Title: HM13 – Histocompatibility minor 13, Chlorocebus sabaeus

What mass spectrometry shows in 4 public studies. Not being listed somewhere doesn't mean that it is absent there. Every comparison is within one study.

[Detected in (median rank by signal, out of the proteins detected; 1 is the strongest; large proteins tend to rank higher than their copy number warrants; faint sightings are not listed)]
  COS-7 cells  no. 970 of 7900 (1 study)
  Vero E6 cells  no. 2000 of 5100 (2 studies, 1100 to 2900)
  Vero E6 cells (Chlorocebus sabaeus with Severe acute respiratory syndrome coronavirus 2)  no. 2000 of 4400 (3 studies, 1400 to 2800)